Rattus norvegicus Gramd1a – Protein Aster-A

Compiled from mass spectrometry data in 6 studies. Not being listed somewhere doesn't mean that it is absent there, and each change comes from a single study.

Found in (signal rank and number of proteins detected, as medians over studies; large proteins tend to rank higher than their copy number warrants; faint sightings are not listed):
* hippocampus  #4600 of 8000 (3 studies, 3800 to 5700)
* INS-1E cells  #6200 of 10000 (1 study)

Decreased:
* membrane-enriched fraction of rat L6 myoblast cell line differentiated into myotubes; 7-day myotubes vs undifferentiated myoblasts: 2.2-fold (n=3)

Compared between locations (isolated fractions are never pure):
* Rattus norvegicus INS-1E cells; membrane fraction vs total lysate: 1.9-fold higher (n=3)
* Rattus norvegicus INS-1E cells; nucleus vs total lysate: 2.6-fold higher (n=3)

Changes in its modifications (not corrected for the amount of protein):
* S265 phosphorylation (Q3KR56): differentiated rat L6 myotubes; hyperosmotic stress vs untreated: 2.8-fold lower (n=3)
* S269 phosphorylation (Q3KR56): differentiated rat L6 myotubes; hyperosmotic stress vs untreated: 2.8-fold lower (n=3)